== Small molecules identified in mouse kidney by untargeted LC-MS/MS ==

Adult female mice received one intraperitoneal injection of ampicillin, vancomycin or saline and were dissected one or six days later, and samples from all of these conditions are pooled here. Kidney homogenates were extracted in methanol and run on reverse-phase liquid chromatography with positive-mode tandem mass spectrometry. Compounds were named by matching their fragment spectra to reference libraries.

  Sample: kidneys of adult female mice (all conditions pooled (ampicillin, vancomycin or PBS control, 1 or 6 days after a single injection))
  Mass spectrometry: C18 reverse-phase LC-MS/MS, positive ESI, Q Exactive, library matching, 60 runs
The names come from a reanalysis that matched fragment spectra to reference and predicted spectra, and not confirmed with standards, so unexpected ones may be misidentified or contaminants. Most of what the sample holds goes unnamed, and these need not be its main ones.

  Arginine [found in 60 of 60 runs]
  Pantothenic acid [found in 60 of 60 runs]
  Riboflavin [found in 60 of 60 runs]
  Glutamic acid [found in 56 of 60 runs]
  Cystine [found in 52 of 60 runs]
  N6-Succinyladenosine [found in 50 of 60 runs]
  Histidine [found in 43 of 60 runs]
  Glycerophosphocholine [found in 41 of 60 runs]
  Argininosuccinic acid [found in 35 of 60 runs]
  Taurine [found in 33 of 60 runs]
  Choline [found in 22 of 60 runs]
  Methionine [found in 19 of 60 runs]
  CAR 2:0 [found in 18 of 60 runs]
  Ergothioneine [found in 18 of 60 runs]
  Adenosine [found in 17 of 60 runs]
  Phosphocholine [found in 8 of 60 runs]
  Asp-Phe [found in 6 of 60 runs]
  N-Formylkynurenine [found in 5 of 60 runs]
  Phe-Gln [found in 5 of 60 runs]
  Tyrosine [found in 3 of 60 runs]

The list includes argininosuccinic acid alongside arginine. The kidney's proximal tubule makes arginine from circulating citrulline through argininosuccinate synthetase and lyase. Riboflavin and cystine were detected in most samples, which fits the kidney's role in filtering and reabsorbing vitamins and amino acids. The 60 runs come from 30 mice, so most animals contributed two samples and the runs are not all independent individuals.